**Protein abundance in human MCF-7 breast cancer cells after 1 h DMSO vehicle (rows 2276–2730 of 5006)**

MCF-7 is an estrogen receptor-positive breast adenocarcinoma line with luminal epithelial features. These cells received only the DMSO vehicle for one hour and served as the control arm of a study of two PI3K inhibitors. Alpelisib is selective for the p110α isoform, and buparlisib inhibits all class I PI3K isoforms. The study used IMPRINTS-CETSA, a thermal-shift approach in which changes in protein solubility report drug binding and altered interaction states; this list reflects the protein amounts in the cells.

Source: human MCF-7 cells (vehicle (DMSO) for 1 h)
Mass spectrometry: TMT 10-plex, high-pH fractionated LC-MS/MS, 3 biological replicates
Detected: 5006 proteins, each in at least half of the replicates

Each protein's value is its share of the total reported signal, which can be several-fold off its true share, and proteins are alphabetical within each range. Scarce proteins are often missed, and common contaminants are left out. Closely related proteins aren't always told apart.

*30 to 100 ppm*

| Gene | Protein |
| --- | --- |
| AAGAB | Alpha- and gamma-adaptin-binding protein p34 |
| AAK1 | AP2-associated protein kinase 1 |
| AATF | Protein AATF |
| ABCF2 | ATP-binding cassette sub-family F member 2 |
| ACBD5 | Acyl-CoA-binding domain-containing protein 5 |
| ACBD7 | Acyl-CoA-binding domain-containing protein 7 |
| ACSL1 | Long-chain-fatty-acid--CoA ligase 1 |
| ACSS3 | Acyl-CoA synthetase short-chain family member 3, mitochondrial |
| ACTA1 | Actin, alpha skeletal muscle |
| ADPRS | ADP-ribosylhydrolase ARH3 |
| AFDN | Afadin |
| AFG2A | ATPase family gene 2 protein homolog A |
| AK4 | Adenylate kinase 4, mitochondrial |
| AKAP8L | A-kinase anchor protein 8-like |
| ALCAM | CD166 antigen |
| ANK3 | Ankyrin-3 |
| ANKZF1 | tRNA endonuclease ANKZF1 |
| ANLN | Anillin |
| ANXA9 | Annexin A9 |
| AP2A2 | AP-2 complex subunit alpha-2 |
| AP4B1 | AP-4 complex subunit beta-1 |
| APIP | Methylthioribulose-1-phosphate dehydratase |
| APPL1 | DCC-interacting protein 13-alpha |
| ARL6IP4 | ADP-ribosylation factor-like protein 6-interacting protein 4 |
| ARPIN | Arpin |
| ARRB1 | Beta-arrestin-1 |
| ASAP1 | Arf-GAP with SH3 domain, ANK repeat and PH domain-containing protein 1 |
| ASCC3 | Activating signal cointegrator 1 complex subunit 3 |
| ASL | Argininosuccinate lyase |
| ASPSCR1 | Tether containing UBX domain for GLUT4 |
| ATG7 | Ubiquitin-like modifier-activating enzyme ATG7 |
| ATP2B4 | Plasma membrane calcium-transporting ATPase 4 |
| ATP6V1F | V-type proton ATPase subunit F |
| ATP9A | Probable phospholipid-transporting ATPase IIA |
| ATPAF1 | ATP synthase mitochondrial F1 complex assembly factor 1 |
| ATXN2 | Ataxin-2 |
| BAG1 | BAG family molecular chaperone regulator 1 |
| BAX | Apoptosis regulator BAX |
| BCAM | Basal cell adhesion molecule |
| BCAS2 | Pre-mRNA-splicing factor SPF27 |
| BCAS3 | BCAS3 microtubule associated cell migration factor |
| BCAT2 | Branched-chain-amino-acid aminotransferase, mitochondrial |
| BCKDHB | 2-oxoisovalerate dehydrogenase subunit beta, mitochondrial |
| BCS1L | Mitochondrial chaperone BCS1 |
| BID | BH3-interacting domain death agonist |
| BOLA1 | BolA-like protein 1 |
| BOLA3 | BolA-like protein 3 |
| BRD8 | Bromodomain-containing protein 8 |
| BYSL | Bystin |
| C5orf22 | UPF0489 protein C5orf22 |
| CA12 | Carbonic anhydrase 12 |
| CANT1 | Soluble calcium-activated nucleotidase 1 |
| CARHSP1 | Calcium-regulated heat-stable protein 1 |
| CASP6 | Caspase-6 |
| CASP8 | Caspase-8 |
| CBX8 | Chromobox protein homolog 8 |
| CC2D1B | Coiled-coil and C2 domain-containing protein 1B |
| CCDC12 | Coiled-coil domain-containing protein 12 |
| CD276 | CD276 antigen |
| CDC40 | Pre-mRNA-processing factor 17 |
| CDK4 | Cyclin-dependent kinase 4 |
| CDKN2AIPNL | CDKN2AIP N-terminal-like protein |
| CETN3 | Centrin-3 |
| CFAP298 | Cilia- and flagella-associated protein 298 |
| CFL2 | Cofilin-2 |
| CHCHD2 | Coiled-coil-helix-coiled-coil-helix domain-containing protein 2 |
| CHLSN | Protein cholesin |
| CHMP7 | Charged multivesicular body protein 7 |
| CHP1 | Calcineurin B homologous protein 1 |
| CHRAC1 | Chromatin accessibility complex protein 1 |
| CHTOP | Chromatin target of PRMT1 protein |
| CLASP2 | CLIP-associating protein 2 |
| CMC2 | COX assembly mitochondrial protein 2 homolog |
| CNP | 2',3'-cyclic-nucleotide 3'-phosphodiesterase |
| COA4 | Cytochrome c oxidase assembly factor 4 homolog, mitochondrial |
| COG1 | Conserved oligomeric Golgi complex subunit 1 |
| COMMD2 | COMM domain-containing protein 2 |
| COPS6 | COP9 signalosome complex subunit 6 |
| COX7A2 | Cytochrome c oxidase subunit 7A2, mitochondrial |
| CPD | Carboxypeptidase D |
| CREB1 | Cyclic AMP-responsive element-binding protein 1 |
| CSNK1A1 | Casein kinase I isoform alpha |
| CTPS2 | CTP synthase 2 |
| CTSH | Pro-cathepsin H |
| CUL5 | Cullin-5 |
| CYB5B | Cytochrome b5 type B |
| CYB5R1 | NADH-cytochrome b5 reductase 1 |
| CYP51A1 | Lanosterol 14-alpha demethylase |
| DAAM1 | Disheveled-associated activator of morphogenesis 1 |
| DBR1 | Lariat debranching enzyme |
| DCLK1 | Serine/threonine-protein kinase DCLK1 |
| DCTN4 | Dynactin subunit 4 |
| DDB2 | DNA damage-binding protein 2 |
| DDX50 | ATP-dependent RNA helicase DDX50 |
| DHX8 | ATP-dependent RNA helicase DHX8 |
| DNAJB6 | DnaJ homolog subfamily B member 6 |
| DNAJC3 | DnaJ homolog subfamily C member 3 |
| DNASE2 | Deoxyribonuclease-2-alpha |
| DOP1B | Protein DOP1B |
| DPM1 | Dolichol-phosphate mannosyltransferase subunit 1 |
| DRAP1 | Dr1-associated corepressor |
| DRG2 | Developmentally-regulated GTP-binding protein 2 |
| DTX3L | E3 ubiquitin-protein ligase DTX3L |
| E2F4 | Transcription factor E2F4 |
| ECHDC1 | Ethylmalonyl-CoA decarboxylase |
| ECSIT | Evolutionarily conserved signaling intermediate in Toll pathway, mitochondrial |
| EIF2B4 | Translation initiation factor eIF2B subunit delta |
| ELP2 | Elongator complex protein 2 |
| EMC1 | ER membrane protein complex subunit 1 |
| EMD | Emerin |
| EPHB4 | Ephrin type-B receptor 4 |
| EPS8L1 | Epidermal growth factor receptor kinase substrate 8-like protein 1 |
| ERAL1 | GTPase Era, mitochondrial |
| ETHE1 | Persulfide dioxygenase ETHE1, mitochondrial |
| EVL | Ena/VASP-like protein |
| EXOC5 | Exocyst complex component 5 |
| EXOSC5 | Exosome complex component RRP46 |
| EXOSC7 | Exosome complex component RRP42 |
| FAF1 | FAS-associated factor 1 |
| FAM120C | Constitutive coactivator of PPAR-gamma-like protein 2 |
| FAM177A1 | Protein FAM177A1 |
| FAM98A | Protein FAM98A |
| FDX1 | Adrenodoxin, mitochondrial |
| FIBP | Acidic fibroblast growth factor intracellular-binding protein |
| FLAD1 | FAD synthase |
| FTO | Alpha-ketoglutarate-dependent dioxygenase FTO |
| GABARAPL2 | Gamma-aminobutyric acid receptor-associated protein-like 2 |
| GADD45GIP1 | Large ribosomal subunit protein mL64 |
| GALK2 | N-acetylgalactosamine kinase |
| GALNT2 | Polypeptide N-acetylgalactosaminyltransferase 2 |
| GBE1 | 1,4-alpha-glucan-branching enzyme |
| GCC1 | GRIP and coiled-coil domain-containing protein 1 |
| GCLC | Glutamate--cysteine ligase catalytic subunit |
| GCLM | Glutamate--cysteine ligase regulatory subunit |
| GINS3 | DNA replication complex GINS protein PSF3 |
| GIT1 | ARF GTPase-activating protein GIT1 |
| GM2A | Ganglioside GM2 activator |
| GMPPA | Mannose-1-phosphate guanylyltransferase regulatory subunit alpha |
| GNA11 | Guanine nucleotide-binding protein subunit alpha-11 |
| GNL1 | Guanine nucleotide-binding protein-like 1 |
| GOLGA5 | Golgin subfamily A member 5 |
| GPATCH4 | G patch domain-containing protein 4 |
| GTF2A2 | Transcription initiation factor IIA subunit 2 |
| GTF2E1 | General transcription factor IIE subunit 1 |
| GUSB | Beta-glucuronidase |
| HDDC2 | 5'-deoxynucleotidase HDDC2 |
| HNRNPLL | Heterogeneous nuclear ribonucleoprotein L-like |
| HS1BP3 | HCLS1-binding protein 3 |
| HSCB | Iron-sulfur cluster co-chaperone protein HscB |
| HSDL1 | Inactive hydroxysteroid dehydrogenase-like protein 1 |
| HSF1 | Heat shock factor protein 1 |
| IAH1 | Isoamyl acetate-hydrolyzing esterase 1 homolog |
| IDH3G | Isocitrate dehydrogenase [NAD] subunit gamma, mitochondrial |
| IGBP1 | Immunoglobulin-binding protein 1 |
| IGF1R | Insulin-like growth factor 1 receptor |
| IGSF1 | Immunoglobulin superfamily member 1 |
| IKBKG | NF-kappa-B essential modulator |
| IMP3 | U3 small nucleolar ribonucleoprotein protein IMP3 |
| INTS13 | Integrator complex subunit 13 |
| IRF2BP1 | Interferon regulatory factor 2-binding protein 1 |
| IRF9 | Interferon regulatory factor 9 |
| IRGQ | Immunity-related GTPase family Q protein |
| ISCA2 | Iron-sulfur cluster assembly 2 homolog, mitochondrial |
| ITPK1 | Inositol-tetrakisphosphate 1-kinase |
| ITPRID2 | Protein ITPRID2 |
| JUND | Transcription factor JunD |
| KIAA0513 | Uncharacterized protein KIAA0513 |
| KIF2A | Kinesin-like protein KIF2A |
| KIF4A | Chromosome-associated kinesin KIF4A |
| KLC4 | Kinesin light chain 4 |
| KNTC1 | Kinetochore-associated protein 1 |
| KPNA1 | Importin subunit alpha-5 |
| KPNA4 | Importin subunit alpha-3 |
| KRI1 | Protein KRI1 homolog |
| LACTB | Serine beta-lactamase-like protein LACTB, mitochondrial |
| LAMC1 | Laminin subunit gamma-1 |
| LAMTOR2 | Ragulator complex protein LAMTOR2 |
| LAMTOR5 | Ragulator complex protein LAMTOR5 |
| LANCL2 | LanC-like protein 2 |
| LCMT1 | Leucine carboxyl methyltransferase 1 |
| LCP1 | Plastin-2 |
| LEO1 | RNA polymerase-associated protein LEO1 |
| LRRC40 | Leucine-rich repeat-containing protein 40 |
| LSM12 | Protein LSM12 |
| LSM4 | U6 snRNA-associated Sm-like protein LSm4 |
| LZTFL1 | Leucine zipper transcription factor-like protein 1 |
| MACROD1 | ADP-ribose glycohydrolase MACROD1 |
| MAGT1 | Dolichyl-diphosphooligosaccharide--protein glycosyltransferase subunit MAGT1 |
| MAK16 | Protein MAK16 homolog |
| MAP3K20 | Mitogen-activated protein kinase kinase kinase 20 |
| MAPK14 | Mitogen-activated protein kinase 14 |
| MAPRE3 | Microtubule-associated protein RP/EB family member 3 |
| MBNL1 | Muscleblind-like protein 1 |
| MCRIP1 | Mapk-regulated corepressor-interacting protein 1 |
| MEAF6 | Chromatin modification-related protein MEAF6 |
| METTL3 | N(6)-adenosine-methyltransferase catalytic subunit METTL3 |
| MGME1 | Mitochondrial genome maintenance exonuclease 1 |
| MIEN1 | Migration and invasion enhancer 1 |
| MISP | Mitotic interactor and substrate of PLK1 |
| MLEC | Malectin |
| MMS19 | MMS19 nucleotide excision repair protein homolog |
| MPG | DNA-3-methyladenine glycosylase |
| MPP7 | MAGUK p55 subfamily member 7 |
| MRPL13 | Large ribosomal subunit protein uL13m |
| MRPL38 | Large ribosomal subunit protein mL38 |
| MRPL40 | Large ribosomal subunit protein mL40 |
| MRPL41 | Large ribosomal subunit protein mL41 |
| MRPL43 | Large ribosomal subunit protein mL43 |
| MRPL45 | Large ribosomal subunit protein mL45 |
| MRPL50 | Large ribosomal subunit protein mL50 |
| MRPS15 | Small ribosomal subunit protein uS15m |
| MRTFB | Myocardin-related transcription factor B |
| MSRB2 | Methionine-R-sulfoxide reductase B2, mitochondrial |
| MTHFS | 5-formyltetrahydrofolate cyclo-ligase |
| MTOR | Serine/threonine-protein kinase mTOR |
| MTPAP | Poly(A) RNA polymerase, mitochondrial |
| MTR | Methionine synthase |
| MYO18A | Unconventional myosin-XVIIIa |
| NAA25 | N-alpha-acetyltransferase 25, NatB auxiliary subunit |
| NAE1 | NEDD8-activating enzyme E1 regulatory subunit |
| NCAM2 | Neural cell adhesion molecule 2 |
| NCAPG | Condensin complex subunit 3 |
| NCOA5 | Nuclear receptor coactivator 5 |
| NDC80 | Kinetochore protein NDC80 homolog |
| NDUFA5 | NADH dehydrogenase [ubiquinone] 1 alpha subcomplex subunit 5 |
| NDUFB11 | NADH dehydrogenase [ubiquinone] 1 beta subcomplex subunit 11, mitochondrial |
| NDUFB7 | NADH dehydrogenase [ubiquinone] 1 beta subcomplex subunit 7 |
| NDUFS7 | NADH dehydrogenase [ubiquinone] iron-sulfur protein 7, mitochondrial |
| NDUFV3 | NADH dehydrogenase [ubiquinone] flavoprotein 3, mitochondrial |
| NECTIN2 | Nectin-2 |
| NENF | Neudesin |
| NHP2 | H/ACA ribonucleoprotein complex subunit 2 |
| NIPSNAP3A | Protein NipSnap homolog 3A |
| NOL6 | Nucleolar protein 6 |
| NOL9 | Polynucleotide 5'-hydroxyl-kinase NOL9 |
| NOP14 | Nucleolar protein 14 |
| NOPCHAP1 | NOP protein chaperone 1 |
| NPC1 | NPC intracellular cholesterol transporter 1 |
| NPC2 | NPC intracellular cholesterol transporter 2 |
| NPM3 | Nucleoplasmin-3 |
| NPTN | Neuroplastin |
| NR2C2AP | Nuclear receptor 2C2-associated protein |
| NSUN5 | 28S rRNA (cytosine-C(5))-methyltransferase |
| NT5C3A | Cytosolic 5'-nucleotidase 3A |
| NUDT2 | Bis(5'-nucleosyl)-tetraphosphatase [asymmetrical] |
| NUDT9 | ADP-ribose pyrophosphatase, mitochondrial |
| NUP188 | Nucleoporin NUP188 |
| NUP210 | Nuclear pore membrane glycoprotein 210 |
| NUP37 | Nucleoporin Nup37 |
| OAS1 | 2'-5'-oligoadenylate synthase 1 |
| OCRL | Inositol polyphosphate 5-phosphatase OCRL |
| OTUD6B | Deubiquitinase OTUD6B |
| OXA1L | Mitochondrial inner membrane protein OXA1L |
| OXR1 | Oxidation resistance protein 1 |
| PAAF1 | Proteasomal ATPase-associated factor 1 |
| PACSIN3 | Protein kinase C and casein kinase substrate in neurons protein 3 |
| PAFAH1B3 | Platelet-activating factor acetylhydrolase IB subunit alpha1 |
| PAIP1 | Polyadenylate-binding protein-interacting protein 1 |
| PANK4 | 4'-phosphopantetheine phosphatase |
| PARD3 | Partitioning defective 3 homolog |
| PARP14 | Protein mono-ADP-ribosyltransferase PARP14 |
| PCM1 | Pericentriolar material 1 protein |
| PDCD4 | Programmed cell death protein 4 |
| PDE12 | 2',5'-phosphodiesterase 12 |
| PDLIM5 | PDZ and LIM domain protein 5 |
| PELP1 | Proline-, glutamic acid- and leucine-rich protein 1 |
| PGM1 | Phosphoglucomutase-1 |
| PHAX | Phosphorylated adapter RNA export protein |
| PHF23 | PHD finger protein 23 |
| PI4K2A | Phosphatidylinositol 4-kinase type 2-alpha |
| PITHD1 | PITH domain-containing protein 1 |
| PKN1 | Serine/threonine-protein kinase N1 |
| PLEKHF2 | Pleckstrin homology domain-containing family F member 2 |
| PNO1 | RNA-binding protein PNO1 |
| POLA2 | DNA polymerase alpha subunit B |
| POLD3 | DNA polymerase delta subunit 3 |
| POLE4 | DNA polymerase epsilon subunit 4 |
| POLR1E | DNA-directed RNA polymerase I subunit RPA49 |
| POLR2E | DNA-directed RNA polymerases I, II, and III subunit RPABC1 |
| PPIC | Peptidyl-prolyl cis-trans isomerase C |
| PPIG | Peptidyl-prolyl cis-trans isomerase G |
| PPIL4 | Peptidyl-prolyl cis-trans isomerase-like 4 |
| PPM1B | Protein phosphatase 1B |
| PPP1CB | Serine/threonine-protein phosphatase PP1-beta catalytic subunit |
| PPP1R10 | Serine/threonine-protein phosphatase 1 regulatory subunit 10 |
| PPP1R2 | Protein phosphatase inhibitor 2 |
| PPP1R37 | Protein phosphatase 1 regulatory subunit 37 |
| PPP1R3D | Protein phosphatase 1 regulatory subunit 3D |
| PPP2CA | Serine/threonine-protein phosphatase 2A catalytic subunit alpha isoform |
| PPP4C | Serine/threonine-protein phosphatase 4 catalytic subunit |
| PPP4R2 | Serine/threonine-protein phosphatase 4 regulatory subunit 2 |
| PPP6R1 | Serine/threonine-protein phosphatase 6 regulatory subunit 1 |
| PPWD1 | Peptidylprolyl isomerase domain and WD repeat-containing protein 1 |
| PQBP1 | Polyglutamine-binding protein 1 |
| PRC1 | Protein regulator of cytokinesis 1 |
| PRCC | Proline-rich protein PRCC |
| PRCP | Lysosomal Pro-X carboxypeptidase |
| PRIM2 | DNA primase large subunit |
| PRMT3 | Protein arginine N-methyltransferase 3 |
| PRMT6 | Protein arginine N-methyltransferase 6 |
| PRRC2A | Protein PRRC2A |
| PSMG1 | Proteasome assembly chaperone 1 |
| PSMG2 | Proteasome assembly chaperone 2 |
| PSPH | Phosphoserine phosphatase |
| PTCD3 | Small ribosomal subunit protein mS39 |
| PTPRK | Receptor-type tyrosine-protein phosphatase kappa |
| PURA | Transcriptional activator protein Pur-alpha |
| PWP1 | Periodic tryptophan protein 1 homolog |
| PYCR2 | Pyrroline-5-carboxylate reductase 2 |
| QKI | KH domain-containing RNA-binding protein QKI |
| QTRT1 | Queuine tRNA-ribosyltransferase catalytic subunit 1 |
| QTRT2 | Queuine tRNA-ribosyltransferase accessory subunit 2 |
| RAB22A | Ras-related protein Rab-22A |
| RAB23 | Ras-related protein Rab-23 |
| RAB25 | Ras-related protein Rab-25 |
| RAB27B | Ras-related protein Rab-27B |
| RAB5B | Ras-related protein Rab-5B |
| RAB9A | Ras-related protein Rab-9A |
| RABIF | Guanine nucleotide exchange factor MSS4 |
| RABL3 | Rab-like protein 3 |
| RALB | Ras-related protein Ral-B |
| RANBP3 | Ran-binding protein 3 |
| RBM28 | RNA-binding protein 28 |
| RBPMS | RNA-binding protein with multiple splicing |
| REXO4 | RNA exonuclease 4 |
| RIF1 | Telomere-associated protein RIF1 |
| RIGI | Antiviral innate immune response receptor RIG-I |
| RIOX1 | Ribosomal oxygenase 1 |
| RIPK1 | Receptor-interacting serine/threonine-protein kinase 1 |
| RNASEH2A | Ribonuclease H2 subunit A |
| RNF31 | E3 ubiquitin-protein ligase RNF31 |
| RPA3 | Replication protein A 14 kDa subunit |
| RPRD1A | Regulation of nuclear pre-mRNA domain-containing protein 1A |
| RRP1 | Ribosomal RNA processing protein 1 homolog A |
| RRP9 | U3 small nucleolar RNA-interacting protein 2 |
| RSBN1 | Lysine-specific demethylase 9 |
| RSRC1 | Serine/Arginine-related protein 53 |
| RWDD1 | RWD domain-containing protein 1 |
| SAAL1 | Protein SAAL1 |
| SCAF11 | Protein SCAF11 |
| SCAF4 | SR-related and CTD-associated factor 4 |
| SCAF8 | SR-related and CTD-associated factor 8 |
| SCAMP1 | Secretory carrier-associated membrane protein 1 |
| SCAMP2 | Secretory carrier-associated membrane protein 2 |
| SCYL2 | SCY1-like protein 2 |
| SDCBP | Syntenin-1 |
| SDHB | Succinate dehydrogenase [ubiquinone] iron-sulfur subunit, mitochondrial |
| SEC24A | Protein transport protein Sec24A |
| SEMA4C | Semaphorin-4C |
| SETD7 | Histone-lysine N-methyltransferase SETD7 |
| SETDB1 | Histone-lysine N-methyltransferase SETDB1 |
| SF3B5 | Splicing factor 3B subunit 5 |
| SGPL1 | Sphingosine-1-phosphate lyase 1 |
| SH3GLB1 | Endophilin-B1 |
| SHPK | Sedoheptulokinase |
| SIN3A | Paired amphipathic helix protein Sin3a |
| SLC25A10 | Mitochondrial dicarboxylate carrier |
| SLC30A1 | Proton-coupled zinc antiporter SLC30A1 |
| SMG8 | Nonsense-mediated mRNA decay factor SMG8 |
| SMN1 | Survival motor neuron protein |
| SNAPIN | SNARE-associated protein Snapin |
| SNRPB2 | U2 small nuclear ribonucleoprotein B'' |
| SNRPE | Small nuclear ribonucleoprotein E |
| SNTB2 | Beta-2-syntrophin |
| SOD2 | Superoxide dismutase [Mn], mitochondrial |
| SPAG7 | Sperm-associated antigen 7 |
| SPCS3 | Signal peptidase complex subunit 3 |
| SPOUT1 | 28S rRNA (uridine-N(3))-methyltransferase |
| SPRYD4 | SPRY domain-containing protein 4 |
| SRGAP2 | SLIT-ROBO Rho GTPase-activating protein 2 |
| SRR | Serine racemase |
| SRSF10 | Serine/arginine-rich splicing factor 10 |
| SRSF11 | Serine/arginine-rich splicing factor 11 |
| SRSF4 | Serine/arginine-rich splicing factor 4 |
| SSR1 | Translocon-associated protein subunit alpha |
| STAT3 | Signal transducer and activator of transcription 3 |
| STAU2 | Double-stranded RNA-binding protein Staufen homolog 2 |
| STK10 | Serine/threonine-protein kinase 10 |
| STK3 | Serine/threonine-protein kinase 3 |
| STX3 | Syntaxin-3 |
| SUDS3 | Sin3 histone deacetylase corepressor complex component SDS3 |
| SUGP1 | SURP and G-patch domain-containing protein 1 |
| SULF2 | Extracellular sulfatase Sulf-2 |
| SUMO1 | Small ubiquitin-related modifier 1 |
| TAF6 | Transcription initiation factor TFIID subunit 6 |
| TARS2 | Threonine--tRNA ligase, mitochondrial |
| TBCE | Tubulin-specific chaperone E |
| TBK1 | Serine/threonine-protein kinase TBK1 |
| TCEAL4 | Transcription elongation factor A protein-like 4 |
| TCF25 | Ribosome quality control complex subunit TCF25 |
| TDRKH | Tudor and KH domain-containing protein |
| TECR | Very-long-chain enoyl-CoA reductase |
| TELO2 | Telomere length regulation protein TEL2 homolog |
| TEX9 | Testis-expressed protein 9 |
| TFF1 | Trefoil factor 1 |
| TGOLN2 | Trans-Golgi network integral membrane protein 2 |
| THOC2 | THO complex subunit 2 |
| THYN1 | Thymocyte nuclear protein 1 |
| TICAM2 | TIR domain-containing adapter molecule 2 |
| TIMM13 | Mitochondrial import inner membrane translocase subunit Tim13 |
| TMED2 | Transmembrane emp24 domain-containing protein 2 |
| TMEM87A | Transmembrane protein 87A |
| TOLLIP | Toll-interacting protein |
| TOM1L1 | TOM1-like protein 1 |
| TOM1L2 | TOM1-like protein 2 |
| TOMM34 | Mitochondrial import receptor subunit TOM34 |
| TPMT | Thiopurine S-methyltransferase |
| TPX2 | Targeting protein for Xklp2 |
| TRA2A | Transformer-2 protein homolog alpha |
| TRAF2 | TNF receptor-associated factor 2 |
| TRAPPC10 | Trafficking protein particle complex subunit 10 |
| TRAPPC2L | Trafficking protein particle complex subunit 2-like protein |
| TRIM56 | E3 ubiquitin-protein ligase TRIM56 |
| TRIP13 | Pachytene checkpoint protein 2 homolog |
| TRMT6 | tRNA (adenine(58)-N(1))-methyltransferase non-catalytic subunit TRM6 |
| TRRAP | Transformation/transcription domain-associated protein |
| TSC22D3 | TSC22 domain family protein 3 |
| TSTD1 | Thiosulfate:glutathione sulfurtransferase |
| TTC5 | Tetratricopeptide repeat protein 5 |
| TUBG1 | Tubulin gamma-1 chain |
| TWF2 | Twinfilin-2 |
| TXLNG | Gamma-taxilin |
| UAP1L1 | UDP-N-acetylhexosamine pyrophosphorylase-like protein 1 |
| UBA3 | NEDD8-activating enzyme E1 catalytic subunit |
| UBA5 | Ubiquitin-like modifier-activating enzyme 5 |
| UBAP2 | Ubiquitin-associated protein 2 |
| UBE2E1 | Ubiquitin-conjugating enzyme E2 E1 |
| UBE2V2 | Ubiquitin-conjugating enzyme E2 variant 2 |
| UBR5 | E3 ubiquitin-protein ligase UBR5 |
| UCHL3 | Ubiquitin carboxyl-terminal hydrolase isozyme L3 |
| UCHL5 | Ubiquitin carboxyl-terminal hydrolase isozyme L5 |
| UEVLD | Ubiquitin-conjugating enzyme E2 variant 3 |
| UHRF1 | E3 ubiquitin-protein ligase UHRF1 |
| UQCC2 | Ubiquinol-cytochrome c reductase complex assembly factor 2 |
| UQCRQ | Cytochrome b-c1 complex subunit 8 |
| UROD | Uroporphyrinogen decarboxylase |
| USP39 | Ubiquitin carboxyl-terminal hydrolase 39 |
| UTP15 | U3 small nucleolar RNA-associated protein 15 homolog |
| VPS36 | Vacuolar protein-sorting-associated protein 36 |
| WAPL | Wings apart-like protein homolog |
| WASHC3 | WASH complex subunit 3 |
| WASHC4 | WASH complex subunit 4 |
| WASHC5 | WASH complex subunit 5 |
| WDR11 | WD repeat-containing protein 11 |
| WDR26 | WD repeat-containing protein 26 |
| WDR36 | WD repeat-containing protein 36 |
| WDR4 | tRNA (guanine-N(7)-)-methyltransferase non-catalytic subunit WDR4 |
| WDR73 | Integrator complex assembly factor WDR73 |
| WIPI2 | WD repeat domain phosphoinositide-interacting protein 2 |
| XRCC4 | DNA repair protein XRCC4 |
| YJU2 | Splicing factor YJU2 |
| ZC3H11A | Zinc finger CCCH domain-containing protein 11A |
| ZC3H4 | Zinc finger CCCH domain-containing protein 4 |
| ZNF207 | BUB3-interacting and GLEBS motif-containing protein ZNF207 |
| ZZEF1 | Zinc finger ZZ-type and EF-hand domain-containing protein 1 |